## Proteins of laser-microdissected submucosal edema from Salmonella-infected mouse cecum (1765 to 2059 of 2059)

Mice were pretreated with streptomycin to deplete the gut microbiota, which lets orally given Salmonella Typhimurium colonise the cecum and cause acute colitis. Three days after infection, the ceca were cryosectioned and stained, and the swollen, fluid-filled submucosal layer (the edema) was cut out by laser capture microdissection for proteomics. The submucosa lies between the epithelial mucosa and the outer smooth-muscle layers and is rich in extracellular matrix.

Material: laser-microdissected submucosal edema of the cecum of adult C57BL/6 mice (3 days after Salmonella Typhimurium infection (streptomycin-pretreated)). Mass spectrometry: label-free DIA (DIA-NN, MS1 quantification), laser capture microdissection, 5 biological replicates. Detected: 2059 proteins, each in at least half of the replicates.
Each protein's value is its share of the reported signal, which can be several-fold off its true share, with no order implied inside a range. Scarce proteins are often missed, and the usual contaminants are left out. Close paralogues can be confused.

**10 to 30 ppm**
• Abcf2
• Acot7
• Acsf2
• Actbl2
• Adsl
• Agpat1
• Ahcy
• Ak3
• Akr1a1
• Aldh18a1
• Ankrd17
• Apbb1ip
• Appl1
• Arfgap3
• Atg2b
• Atic
• Atp2c1
• Atxn2l
• B4galnt1
• B4galt1
• C1ra
• Ccar2
• Ccdc47
• Ccdc6
• Cdc37
• Cdkn2aip
• Cep170
• Ces1d
• Cfd
• Ckm
• Cluh
• Crkl
• Crp
• Cse1l
• Csnk2a1
• Csrp2
• Cstf3
• Cttnbp2nl
• Cul3
• Cybc1
• Cyp4f3
• Dag1
• Dbt
• Dctn4
• Ddb1
• Ddx18
• Dis3
• Dnajb12
• Dnajb6
• Dnttip2
• Dock2
• Dock7
• Dst
• Ear1
• Efemp1
• Eif1a/Eif1ax
• Eif2ak3
• Eif5b
• Elane
• Elmo1
• Elob
• Eps15
• Erc1
• Fkbp8
• Fmr1
• Fndc1
• Fndc3a
• G3bp2
• Gas7
• Gatd1
• Gbf1
• Gbp3
• Gmppb
• Gnl3
• Golph3
• Gspt1
• Gzma
• Hdac1
• Hook3
• Hspa14
• Idh2
• Idh3g
• Ifih1
• Ifit3
• Ighv6-6
• Igkv13-84
• Ilf2
• Itga7
• Junb
• Kars1
• Kif13b
• Kpna2
• Lcp2
• Lemd3
• Limd1
• Lonp1
• Lox
• Lrch4
• Lrrc47
• Lrrfip1
• Lsm12
• Man2b1
• Marcksl1
• Mars1
• Max
• Mbd2
• Mccc2
• Mlkl
• Morc3
• Mrpl41
• Mrpl58
• Mrps22
• Mtrex
• Mustn1
• Myo1a
• Ncf1
• Ndufa5
• Nedd4l
• Nemf
• Nt5e
• Nucb2
• Nudt16
• Nudt21
• Nup205
• Nup54
• Nup62
• Paf1
• Palm
• Pawr
• Pc
• Pdcd5
• Pgam5
• Pigk
• Pigr
• Pkn1
• Plrg1
• Pnkp
• Ppm1g
• Prkar2a
• Prrc2a
• Prtn3
• Psmd3
• Ptges2
• Ptpn2
• Qars1
• Rab4b
• Rap1gds1
• Raph1
• Rbm10
• Rcn2
• Rnf20
• Rnh1
• Rpl19
• RtcA
• Rtn4rl2
• Scaf11
• Selenbp1
• Septin8
• Sgcd
• Sh3bgrl
• Shtn1
• Skp1
• Skt
• Slc12a7
• Smarcc2
• Smc2
• Snrpb/Snrpn
• Snx12
• Sp1
• Spr
• Srp68
• Srsf6
• Ssb
• St14
• Stk10
• Strn3
• Sts
• Stx12
• Stxbp2
• Suclg2
• Surf6
• Sypl1
• Tars1
• Tax1bp1
• Tm9sf2
• Tm9sf3
• Tollip
• Trap1
• Tsc22d4
• U2af1
• Uba7
• Uck2
• Ugt1a7
• Usp14
• Usp9x
• Vip
• Vps13c
• Vps52
• Wac
• Wbp2
• Wfs1
• Znf593
• Znf622

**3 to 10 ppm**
• Aatf
• Aco1
• Adam10
• Adamtsl1
• Agrn
• Akap13
• Alcam
• Ano10
• Arhgef1
• Atl3
• C8a
• C9
• Clec11a
• Clip1
• Cmtr1
• Cnp
• Coq8b
• Cpa4
• Crip2
• Dap3
• Dapk3
• Ddx27
• Dhrs4
• Dhx38
• Diaph2
• Dmxl2
• Ehbp1l1
• Eif3b
• Eif4g3
• Eloc
• Eml4
• Epb41
• Fip1l1
• Fkbp11
• Galk1
• Gcc2
• Gfm1
• Grpel1
• Gss
• Hltf
• Ighv1-82
• Igkv4-57
• Iqgap2
• Isy1
• Klkb1
• L1cam
• Larp4b
• Mad2l1
• Magoh/Magohb
• Memo1
• Mrpl1
• Mydgf
• Myo1e/Myo1f
• Naalad2
• Ncbp3
• Nfkb1
• Nifk
• Nmi
• Nop2
• Nxf1
• Otud4
• Pdcl3
• Pitpna
• Plcd1
• Plekha5
• Pmpca
• Prkaa1
• Prkcd
• Prpf40a
• Ptma
• Rmdn3
• Sf1
• Sgta
• Sh3glb2
• Sidt2
• Smarcd2
• Snx27
• Sorl1
• Tcea1
• Tfip11
• Tmx3
• Tpt1
• Triobp
• Ttn
• Ufl1
• Vma22
• Vps26b
• Yap1
• Zdhhc13
• Zfr
• Znf638

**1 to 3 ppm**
• Ldlr